Title: Intracellular metabolites in human BT-474 breast cancer cells after 24 h of 5 µM C75 versus vehicle

C75 is a synthetic α-methylene-γ-butyrolactone widely used as an inhibitor of fatty acid synthase (FASN), the enzyme that builds palmitate from acetyl-CoA and malonyl-CoA. BT-474 breast cancer cells in RPMI-1640 with dialysed serum were given 5 µM C75 or DMSO for 24 h. Intracellular extracts were profiled by targeted HILIC tandem mass spectrometry in negative ion mode. The study found that several commonly used FASN inhibitors do not reproduce the expected metabolic signature of FASN inhibition, such as malonate and malonyl-CoA accumulation.

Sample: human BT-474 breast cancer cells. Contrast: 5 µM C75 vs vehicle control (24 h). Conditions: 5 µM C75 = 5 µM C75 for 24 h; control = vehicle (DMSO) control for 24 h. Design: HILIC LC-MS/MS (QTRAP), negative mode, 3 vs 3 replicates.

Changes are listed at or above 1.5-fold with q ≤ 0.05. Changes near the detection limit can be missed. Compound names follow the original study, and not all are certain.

Of 46 compounds tested, 1 was higher and none lower in “5 µM C75” than in “control”.

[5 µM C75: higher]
  Lauroyl-CoA [1.8×, 3/3 agree]

Lauroyl-CoA, a low-abundance 12-carbon acyl-CoA, rises 1.8-fold at this dose. The classic markers of FASN blockade, such as malonyl-CoA, do not appear among the changes.